**NAA20 in Drosophila melanogaster**

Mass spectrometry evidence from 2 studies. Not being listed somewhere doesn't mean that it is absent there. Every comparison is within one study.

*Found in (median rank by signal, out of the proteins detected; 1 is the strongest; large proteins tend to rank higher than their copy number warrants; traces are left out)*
  S2R+ cells	#2600 of 4200 (1 study)
  testis	#3600 of 5700 (1 study)

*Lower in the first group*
  Fl(2)d knockdown vs lacZ control knockdown, in Drosophila S2R+ cells: 1.8-fold (n=4)